Glia maturation factor (GMFG) in Equus caballus

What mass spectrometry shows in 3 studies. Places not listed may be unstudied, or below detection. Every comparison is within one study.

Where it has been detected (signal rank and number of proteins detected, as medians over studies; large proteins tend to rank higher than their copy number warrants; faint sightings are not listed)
- synovial fluid; #330 of 670 (1 study)
- superficial digital flexor tendon; #1800 of 4600 (1 study)
- common digital extensor tendon; #1700 of 3800 (1 study)
- deep digital flexor tendon; #2000 of 3900 (1 study)
- right atrium; #2100 of 3000 (1 study)